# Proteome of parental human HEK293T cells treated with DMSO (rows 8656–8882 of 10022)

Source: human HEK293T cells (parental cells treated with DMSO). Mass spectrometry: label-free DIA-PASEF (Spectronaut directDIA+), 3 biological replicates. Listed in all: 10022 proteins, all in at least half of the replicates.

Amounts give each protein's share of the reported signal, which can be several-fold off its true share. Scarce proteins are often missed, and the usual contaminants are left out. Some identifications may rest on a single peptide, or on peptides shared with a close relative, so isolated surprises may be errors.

| gene | accession | description | share (ppm) | seen in |
| --- | --- | --- | --- | --- |
| ALX1 | Q15699 | ALX homeobox protein 1 | 1.9 | 3/3 |
| C1orf216 | Q8TAB5 | UPF0500 protein C1orf216 | 1.9 | 3/3 |
| NDST2 | P52849 | Bifunctional heparan sulfate N-deacetylase/N-sulfotransferase 2 | 1.9 | 3/3 |
| TMEM183A | Q8IXX5 | Transmembrane protein 183A | 1.9 | 3/3 |
| KCNAB2 | Q13303 | Voltage-gated potassium channel subunit beta-2 | 1.9 | 3/3 |
| SREBF1 | P36956 | Sterol regulatory element-binding protein 1 | 1.9 | 3/3 |
| ENSEMBL:ENSBTAP00000011227 | ENSEMBL:ENSBTAP00000011227 | taurus) 15 kDa protein | 1.9 | 3/3 |
| SLC35D1 | Q9NTN3 | Nucleotide sugar transporter SLC35D1 | 1.9 | 3/3 |
| ZCCHC7 | Q8N3Z6 | Zinc finger CCHC domain-containing protein 7 | 1.9 | 3/3 |
| TRHDE | Q9UKU6 | Thyrotropin-releasing hormone-degrading ectoenzyme | 1.9 | 3/3 |
| ZNF446 | Q9NWS9 | Zinc finger protein 446 | 1.9 | 3/3 |
| STAT4 | Q14765 | Signal transducer and activator of transcription 4 | 1.9 | 3/3 |
| ZNF552 | Q9H707 | Zinc finger protein 552 | 1.9 | 3/3 |
| MBLAC1 | A4D2B0 | Metallo-beta-lactamase domain-containing protein 1 | 1.9 | 3/3 |
| TMEM219 | Q86XT9 | Insulin-like growth factor-binding protein 3 receptor | 1.9 | 3/3 |
| TEC | P42680 | Tyrosine-protein kinase Tec | 1.9 | 3/3 |
| RESF1 | Q9HCM1 | Retroelement silencing factor 1 | 1.9 | 3/3 |
| ACVR2B | Q13705 | Activin receptor type-2B | 1.9 | 3/3 |
| CCND1 | P24385 | G1/S-specific cyclin-D1 | 1.9 | 3/3 |
| FGD6 | Q6ZV73 | FYVE, RhoGEF and PH domain-containing protein 6 | 1.9 | 3/3 |
| ACVR1B | P36896 | Activin receptor type-1B | 1.9 | 3/3 |
| ARHGAP33 | O14559 | Rho GTPase-activating protein 33 | 1.9 | 3/3 |
| RENBP | P51606 | N-acylglucosamine 2-epimerase | 1.9 | 3/3 |
| SFRP2 | Q96HF1 | Secreted frizzled-related protein 2 | 1.9 | 3/3 |
| COA5 | Q86WW8 | Cytochrome c oxidase assembly factor 5 | 1.9 | 3/3 |
| C19orf44 | Q9H6X5 | Uncharacterized protein C19orf44 | 1.9 | 3/3 |
| SS18L1 | O75177 | Calcium-responsive transactivator | 1.9 | 3/3 |
| POC1B | Q8TC44 | POC1 centriolar protein homolog B | 1.9 | 3/3 |
| KMT5B | Q4FZB7 | Histone-lysine N-methyltransferase KMT5B | 1.9 | 3/3 |
| STRADB | Q9C0K7 | STE20-related kinase adapter protein beta | 1.9 | 3/3 |
| HOXA3 | O43365 | Homeobox protein Hox-A3 | 1.9 | 3/3 |
| TMEM120A | Q9BXJ8 | Transmembrane protein 120A | 1.9 | 3/3 |
| RIGI | O95786 | Antiviral innate immune response receptor RIG-I | 1.9 | 3/3 |
| MOSPD3 | O75425 | Motile sperm domain-containing protein 3 | 1.9 | 3/3 |
| UNC93B1 | Q9H1C4 | Protein unc-93 homolog B1 | 1.9 | 3/3 |
| PHF1 | O43189 | PHD finger protein 1 | 1.9 | 3/3 |
| APH1B | Q8WW43 | Gamma-secretase subunit APH-1B | 1.9 | 3/3 |
| DEAF1 | O75398 | Deformed epidermal autoregulatory factor 1 homolog | 1.9 | 3/3 |
| DACH2 | Q96NX9 | Dachshund homolog 2 | 1.9 | 3/3 |
| CTDSP2 | O14595 | Carboxy-terminal domain RNA polymerase II polypeptide A small phosphatase 2 | 1.9 | 3/3 |
| ADAM22 | Q9P0K1 | Disintegrin and metalloproteinase domain-containing protein 22 | 1.9 | 3/3 |
| BBS9 | Q3SYG4 | Protein PTHB1 | 1.9 | 3/3 |
| FBXL2 | Q9UKC9 | F-box/LRR-repeat protein 2 | 1.9 | 3/3 |
| ZNF780A | O75290 | Zinc finger protein 780A | 1.9 | 3/3 |
| COX19 | Q49B96 | Cytochrome c oxidase assembly protein COX19 | 1.9 | 3/3 |
| ADCK5 | Q3MIX3 | Uncharacterized aarF domain-containing protein kinase 5 | 1.9 | 3/3 |
| MEX3C | Q5U5Q3 | RNA-binding E3 ubiquitin-protein ligase MEX3C | 1.9 | 3/3 |
| STN1 | Q9H668 | CST complex subunit STN1 | 1.9 | 3/3 |
| MLLT11 | Q13015 | Protein AF1q | 1.9 | 3/3 |
| ZNF584 | Q8IVC4 | Zinc finger protein 584 | 1.9 | 3/3 |
| LYSET | Q8N6I4 | Lysosomal enzyme trafficking factor | 1.9 | 3/3 |
| PREX1 | Q8TCU6 | Phosphatidylinositol 3,4,5-trisphosphate-dependent Rac exchanger 1 protein | 1.9 | 3/3 |
| PAQR5 | Q9NXK6 | Membrane progestin receptor gamma | 1.9 | 3/3 |
| MNT | Q99583 | Max-binding protein MNT | 1.9 | 3/3 |
| FAM185A | Q8N0U4 | Protein FAM185A | 1.9 | 3/3 |
| RELL1 | Q8IUW5 | RELT-like protein 1 | 1.9 | 3/3 |
| FHIP2B | Q86V87 | FHF complex subunit HOOK-interacting protein 2B | 1.9 | 3/3 |
| PLEKHO2 | Q8TD55 | Pleckstrin homology domain-containing family O member 2 | 1.9 | 3/3 |
| C8orf76 | Q96K31 | Uncharacterized protein C8orf76 | 1.9 | 3/3 |
| IFFO1 | Q0D2I5 | Non-homologous end joining factor IFFO1 | 1.9 | 3/3 |
| BNIP3 | Q12983 | BCL2/adenovirus E1B 19 kDa protein-interacting protein 3 | 1.9 | 3/3 |
| ZYG11A | Q6WRX3 | Protein zyg-11 homolog A | 1.9 | 3/3 |
| GUCD1 | Q96NT3 | Protein GUCD1 | 1.9 | 3/3 |
| MAGEB6 | Q8N7X4 | Melanoma-associated antigen B6 | 1.9 | 3/3 |
| CD93 | Q9NPY3 | Complement component C1q receptor | 1.9 | 3/3 |
| GALNT13 | Q8IUC8 | Polypeptide N-acetylgalactosaminyltransferase 13 | 1.8 | 3/3 |
| ZSWIM5 | Q9P217 | Zinc finger SWIM domain-containing protein 5 | 1.8 | 3/3 |
| ZNF761 | Q86XN6 | Zinc finger protein 761 | 1.8 | 3/3 |
| FAM171B | Q6P995 | Protein FAM171B | 1.8 | 3/3 |
| HIPK1 | Q86Z02 | Homeodomain-interacting protein kinase 1 | 1.8 | 3/3 |
| COL5A1 | P20908 | Collagen alpha-1(V) chain | 1.8 | 3/3 |
| SHROOM3 | Q8TF72 | Protein Shroom3 | 1.8 | 3/3 |
| HID1 | Q8IV36 | Protein HID1 | 1.8 | 3/3 |
| COQ10B | Q9H8M1 | Coenzyme Q-binding protein COQ10 homolog B, mitochondrial | 1.8 | 3/3 |
| SLC43A2 | Q8N370 | Large neutral amino acids transporter small subunit 4 | 1.8 | 3/3 |
| KLHL21 | Q9UJP4 | Kelch-like protein 21 | 1.8 | 3/3 |
| DET1 | Q7L5Y6 | DET1 homolog | 1.8 | 3/3 |
| TGFBI | Q15582 | Transforming growth factor-beta-induced protein ig-h3 | 1.8 | 3/3 |
| PHOSPHO2 | Q8TCD6 | Pyridoxal phosphate phosphatase PHOSPHO2 | 1.8 | 3/3 |
| LONRF3 | Q496Y0 | LON peptidase N-terminal domain and RING finger protein 3 | 1.8 | 3/3 |
| HTRA1 | Q92743 | Serine protease HTRA1 | 1.8 | 3/3 |
| UBXN2A | P68543 | UBX domain-containing protein 2A | 1.8 | 3/3 |
| GTF3A | Q92664 | Transcription factor IIIA | 1.8 | 3/3 |
| CRYM | Q14894 | Ketimine reductase mu-crystallin | 1.8 | 3/3 |
| PIEZO1 | Q92508 | Piezo-type mechanosensitive ion channel component 1 | 1.8 | 3/3 |
| TAF1D | Q9H5J8 | TATA box-binding protein-associated factor RNA polymerase I subunit D | 1.8 | 3/3 |
| TNIP2 | Q8NFZ5 | TNFAIP3-interacting protein 2 | 1.8 | 3/3 |
| HLA-E | P13747 | HLA class I histocompatibility antigen, alpha chain E | 1.8 | 3/3 |
| HACD1 | B0YJ81 | Very-long-chain (3R)-3-hydroxyacyl-CoA dehydratase 1 | 1.8 | 3/3 |
| PPP1R12B | O60237 | Protein phosphatase 1 regulatory subunit 12B | 1.8 | 3/3 |
| CACNA2D3 | Q8IZS8 | Voltage-dependent calcium channel subunit alpha-2/delta-3 | 1.8 | 3/3 |
| GRAMD1B | Q3KR37 | Protein Aster-B | 1.8 | 3/3 |
| ZNF616 | Q08AN1 | Zinc finger protein 616 | 1.8 | 3/3 |
| HOXC13 | P31276 | Homeobox protein Hox-C13 | 1.8 | 3/3 |
| SLC35E2B | P0CK96 | Solute carrier family 35 member E2B | 1.8 | 3/3 |
| ARL16 | Q0P5N6 | ADP-ribosylation factor-like protein 16 | 1.8 | 3/3 |
| ZNF335 | Q9H4Z2 | Zinc finger protein 335 | 1.8 | 3/3 |
| ASB7 | Q9H672 | Ankyrin repeat and SOCS box protein 7 | 1.8 | 3/3 |
| FZD2 | Q14332 | Frizzled-2 | 1.8 | 3/3 |
| ZNF250 | P15622 | Zinc finger protein 250 | 1.8 | 3/3 |
| ZNF526 | Q8TF50 | Zinc finger protein 526 | 1.8 | 3/3 |
| TMEM128 | Q5BJH2 | Transmembrane protein 128 | 1.8 | 3/3 |
| ATP23 | Q9Y6H3 | Mitochondrial inner membrane protease ATP23 homolog | 1.8 | 3/3 |
| PAQR3 | Q6TCH7 | Progestin and adipoQ receptor family member 3 | 1.8 | 3/3 |
| AMIGO1 | Q86WK6 | Amphoterin-induced protein 1 | 1.8 | 3/3 |
| FBXO46 | Q6PJ61 | F-box only protein 46 | 1.8 | 3/3 |
| STEAP2 | Q8NFT2 | Metalloreductase STEAP2 | 1.8 | 3/3 |
| C1orf115 | Q9H7X2 | Required for drug-induced death protein 1 | 1.8 | 3/3 |
| FUT11 | Q495W5 | GDP-fucose protein O-fucosyltransferase 4 | 1.8 | 3/3 |
| TRIM6 | Q9C030 | Tripartite motif-containing protein 6 | 1.8 | 3/3 |
| TMEM53 | Q6P2H8 | Transmembrane protein 53 | 1.8 | 3/3 |
| MTMR8 | Q96EF0 | Phosphatidylinositol-3,5-bisphosphate 3-phosphatase MTMR8 | 1.8 | 3/3 |
| CYRIA | Q9H0Q0 | CYFIP-related Rac1 interactor A | 1.8 | 3/3 |
| CCDC82 | Q8N4S0 | Coiled-coil domain-containing protein 82 | 1.8 | 3/3 |
| APLF | Q8IW19 | Aprataxin and PNK-like factor | 1.8 | 3/3 |
| RNF4 | P78317 | E3 ubiquitin-protein ligase RNF4 | 1.8 | 3/3 |
| NXT2 | Q9NPJ8 | NTF2-related export protein 2 | 1.8 | 3/3 |
| FGFRL1 | Q8N441 | Fibroblast growth factor receptor-like 1 | 1.8 | 3/3 |
| ESPNL | Q6ZVH7 | Espin-like protein | 1.8 | 3/3 |
| ST3GAL2 | Q16842 | CMP-N-acetylneuraminate-beta-galactosamide-alpha-2,3-sialyltransferase 2 | 1.8 | 3/3 |
| FKTN | O75072 | Ribitol-5-phosphate transferase FKTN | 1.8 | 3/3 |
| MAGEH1 | Q9H213 | Melanoma-associated antigen H1 | 1.8 | 3/3 |
| ATXN7L3 | Q14CW9 | Ataxin-7-like protein 3 | 1.8 | 3/3 |
| GPSM2 | P81274 | G-protein-signaling modulator 2 | 1.8 | 3/3 |
| ZFP3 | Q96NJ6 | Zinc finger protein 3 homolog | 1.8 | 3/3 |
| CPEB1 | Q9BZB8 | Cytoplasmic polyadenylation element-binding protein 1 | 1.8 | 3/3 |
| ODF2L | Q9ULJ1 | Protein BCAP | 1.8 | 3/3 |
| DUSP16 | Q9BY84 | Dual specificity protein phosphatase 16 | 1.8 | 3/3 |
| FMN2 | Q9NZ56 | Formin-2 | 1.8 | 3/3 |
| RPH3AL | Q9UNE2 | Rab effector Noc2 | 1.8 | 3/3 |
| UMAD1 | C9J7I0 | UBAP1-MVB12-associated (UMA)-domain containing protein 1 | 1.8 | 3/3 |
| XRCC2 | O43543 | DNA repair protein XRCC2 | 1.8 | 3/3 |
| ELOVL6 | Q9H5J4 | Very long chain fatty acid elongase 6 | 1.8 | 3/3 |
| SYDE2 | Q5VT97 | Rho GTPase-activating protein SYDE2 | 1.7 | 3/3 |
| PGAP1 | Q75T13 | GPI inositol-deacylase | 1.7 | 3/3 |
| PIGB | Q92521 | GPI alpha-1,2-mannosyltransferase 3 | 1.7 | 3/3 |
| TMEM51 | Q9NW97 | Transmembrane protein 51 | 1.7 | 3/3 |
| MIB2 | Q96AX9 | E3 ubiquitin-protein ligase MIB2 | 1.7 | 3/3 |
| WASF3 | Q9UPY6 | Actin-binding protein WASF3 | 1.7 | 3/3 |
| CCSAP | Q6IQ19 | Centriole, cilia and spindle-associated protein | 1.7 | 3/3 |
| B4GALT5 | O43286 | Beta-1,4-galactosyltransferase 5 | 1.7 | 3/3 |
| RTL10 | Q7L3V2 | Protein Bop | 1.7 | 3/3 |
| WIPF3 | A6NGB9 | WAS/WASL-interacting protein family member 3 | 1.7 | 3/3 |
| HLA-DPA1 | P20036 | HLA class II histocompatibility antigen, DP alpha 1 chain | 1.7 | 3/3 |
| UNKL | Q9H9P5 | Putative E3 ubiquitin-protein ligase UNKL | 1.7 | 3/3 |
| ZKSCAN2 | Q63HK3 | Zinc finger protein with KRAB and SCAN domains 2 | 1.7 | 3/3 |
| ZNF267 | Q14586 | Zinc finger protein 267 | 1.7 | 3/3 |
| EML5 | Q05BV3 | Echinoderm microtubule-associated protein-like 5 | 1.7 | 3/3 |
| IRS2 | Q9Y4H2 | Insulin receptor substrate 2 | 1.7 | 3/3 |
| CXCL16 | Q9H2A7 | C-X-C motif chemokine 16 | 1.7 | 3/3 |
| ZSCAN21 | Q9Y5A6 | Zinc finger and SCAN domain-containing protein 21 | 1.7 | 3/3 |
| SMIM7 | Q9BQ49 | Small integral membrane protein 7 | 1.7 | 3/3 |
| FAM219A | Q8IW50 | Protein FAM219A | 1.7 | 3/3 |
| SERPINI1 | Q99574 | Neuroserpin | 1.7 | 3/3 |
| NATD1 | Q8N6N6 | Protein NATD1 | 1.7 | 3/3 |
| GXYLT2 | A0PJZ3 | Glucoside xylosyltransferase 2 | 1.7 | 3/3 |
| XBP1 | P17861 | X-box-binding protein 1 | 1.7 | 3/3 |
| PDX1 | P52945 | Pancreas/duodenum homeobox protein 1 | 1.7 | 3/3 |
| STOML1 | Q9UBI4 | Stomatin-like protein 1 | 1.7 | 3/3 |
| LRRC8B | Q6P9F7 | Volume-regulated anion channel subunit LRRC8B | 1.7 | 3/3 |
| SLC4A4 | Q9Y6R1 | Electrogenic sodium bicarbonate cotransporter 1 | 1.7 | 3/3 |
| SIX5 | Q8N196 | Homeobox protein SIX5 | 1.7 | 3/3 |
| SLC8A1 | P32418 | Sodium/calcium exchanger 1 | 1.7 | 3/3 |
| HSPG2 | P98160 | Basement membrane-specific heparan sulfate proteoglycan core protein | 1.7 | 3/3 |
| ZNF773 | Q6PK81 | Zinc finger protein 773 | 1.7 | 3/3 |
| TESK2 | Q96S53 | Dual specificity testis-specific protein kinase 2 | 1.7 | 3/3 |
| USP21 | Q9UK80 | Ubiquitin carboxyl-terminal hydrolase 21 | 1.7 | 3/3 |
| ZNF564 | Q8TBZ8 | Zinc finger protein 564 | 1.7 | 3/3 |
| IRAK2 | O43187 | Interleukin-1 receptor-associated kinase-like 2 | 1.7 | 3/3 |
| KLF5 | Q13887 | Krueppel-like factor 5 | 1.7 | 3/3 |
| MAOB | P27338 | Amine oxidase [flavin-containing] B | 1.7 | 3/3 |
| AFF3 | P51826 | AF4/FMR2 family member 3 | 1.7 | 3/3 |
| UNC50 | Q53HI1 | Protein unc-50 homolog | 1.7 | 3/3 |
| LSAMP | Q13449 | Limbic system-associated membrane protein | 1.7 | 3/3 |
| PKD2 | Q13563 | Polycystin-2 | 1.7 | 3/3 |
| ELF4 | Q99607 | ETS-related transcription factor Elf-4 | 1.7 | 3/3 |
| GATA3 | P23771 | Trans-acting T-cell-specific transcription factor GATA-3 | 1.7 | 3/3 |
| ICOSLG | O75144 | ICOS ligand | 1.7 | 3/3 |
| STEAP1 | Q9UHE8 | STEAP1 protein | 1.7 | 3/3 |
| VNN1 | O95497 | Pantetheinase | 1.7 | 3/3 |
| LARGE1 | O95461 | Xylosyl- and glucuronyltransferase LARGE1 | 1.7 | 3/3 |
| H1-6 | P22492 | Histone H1t | 1.7 | 3/3 |
| TMCC3 | Q9ULS5 | Transmembrane and coiled-coil domain protein 3 | 1.7 | 3/3 |
| RARG | P13631 | Retinoic acid receptor gamma | 1.7 | 3/3 |
| LCA5 | Q86VQ0 | Lebercilin | 1.7 | 3/3 |
| PPFIBP2 | Q8ND30 | Liprin-beta-2 | 1.7 | 3/3 |
| ASAP2 | O43150 | Arf-GAP with SH3 domain, ANK repeat and PH domain-containing protein 2 | 1.7 | 3/3 |
| SMAD9 | O15198 | Mothers against decapentaplegic homolog 9 | 1.7 | 3/3 |
| NUDT7 | P0C024 | Peroxisomal coenzyme A diphosphatase NUDT7 | 1.7 | 3/3 |
| ASB8 | Q9H765 | Ankyrin repeat and SOCS box protein 8 | 1.7 | 3/3 |
| ZFPM2 | Q8WW38 | Zinc finger protein ZFPM2 | 1.7 | 3/3 |
| ZNF708 | P17019 | Zinc finger protein 708 | 1.7 | 3/3 |
| RHBDD1 | Q8TEB9 | Rhomboid-related protein 4 | 1.7 | 3/3 |
| TSKU | Q8WUA8 | Tsukushi | 1.7 | 3/3 |
| SIX2 | Q9NPC8 | Homeobox protein SIX2 | 1.7 | 3/3 |
| ASPHD2 | Q6ICH7 | Aspartate beta-hydroxylase domain-containing protein 2 | 1.7 | 3/3 |
| ZNF7 | P17097 | Zinc finger protein 7 | 1.7 | 3/3 |
| BFAR | Q9NZS9 | Bifunctional apoptosis regulator | 1.7 | 3/3 |
| STK16 | O75716 | Serine/threonine-protein kinase 16 | 1.7 | 3/3 |
| TMEM9B | Q9NQ34 | Transmembrane protein 9B | 1.7 | 3/3 |
| SRCIN1 | Q9C0H9 | SRC kinase signaling inhibitor 1 | 1.7 | 3/3 |
| SALL3 | Q9BXA9 | Sal-like protein 3 | 1.7 | 3/3 |
| GARIN5B | Q8N5Q1 | Golgi-associated RAB2 interactor protein 5B | 1.7 | 3/3 |
| SEMA4D | Q92854 | Semaphorin-4D | 1.7 | 3/3 |
| GPRC5B | Q9NZH0 | G-protein coupled receptor family C group 5 member B | 1.6 | 3/3 |
| IMMP2L | Q96T52 | Mitochondrial inner membrane protease subunit 2 | 1.6 | 3/3 |
| SPATC1L | Q9H0A9 | Speriolin-like protein | 1.6 | 3/3 |
| MED10 | Q9BTT4 | Mediator of RNA polymerase II transcription subunit 10 | 1.6 | 3/3 |
| PSMB9 | P28065 | Proteasome subunit beta type-9 | 1.6 | 3/3 |
| BACE2 | Q9Y5Z0 | Beta-secretase 2 | 1.6 | 3/3 |
| PHF19 | Q5T6S3 | PHD finger protein 19 | 1.6 | 3/3 |
| LRFN3 | Q9BTN0 | Leucine-rich repeat and fibronectin type-III domain-containing protein 3 | 1.6 | 3/3 |
| HSPB8 | Q9UJY1 | Heat shock protein beta-8 | 1.6 | 2/3 |
| SOX6 | P35712 | Transcription factor SOX-6 | 1.6 | 3/3 |
| CPLANE2 | Q9BU20 | Ciliogenesis and planar polarity effector 2 | 1.6 | 3/3 |
| BAZ2B | Q9UIF8 | Bromodomain adjacent to zinc finger domain protein 2B | 1.6 | 3/3 |
| ABHD3 | Q8WU67 | Phospholipase ABHD3 | 1.6 | 3/3 |
| RNF125 | Q96EQ8 | E3 ubiquitin-protein ligase RNF125 | 1.6 | 3/3 |
| SLC45A4 | Q5BKX6 | Solute carrier family 45 member 4 | 1.6 | 3/3 |
| METTL22 | Q9BUU2 | Methyltransferase-like protein 22 | 1.6 | 3/3 |
| MSANTD7 | A0A1W2PQ72 | Myb/SANT-like DNA-binding domain-containing protein 7 | 1.6 | 3/3 |
| ZNF670 | Q9BS34 | Zinc finger protein 670 | 1.6 | 3/3 |
| H1-1 | Q02539 | Histone H1.1 | 1.6 | 3/3 |
| CDK18 | Q07002 | Cyclin-dependent kinase 18 | 1.6 | 3/3 |
| MSANTD4 | Q8NCY6 | Myb/SANT-like DNA-binding domain-containing protein 4 | 1.6 | 3/3 |
| TIGD1 | Q96MW7 | Tigger transposable element-derived protein 1 | 1.6 | 3/3 |
| ERRFI1 | Q9UJM3 | ERBB receptor feedback inhibitor 1 | 1.6 | 3/3 |